## Bos taurus PHKA1, Phosphorylase b kinase regulatory subunit

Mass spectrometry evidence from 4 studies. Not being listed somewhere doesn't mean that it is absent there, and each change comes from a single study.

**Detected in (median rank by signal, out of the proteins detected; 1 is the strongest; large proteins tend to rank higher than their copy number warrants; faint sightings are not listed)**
longissimus thoracis muscle: #100 of 600 (1 study)
skeletal muscle: #140 of 940 (1 study)
myoblasts: #1000 of 4800 (1 study)
kidney: #3600 of 5200 (1 study)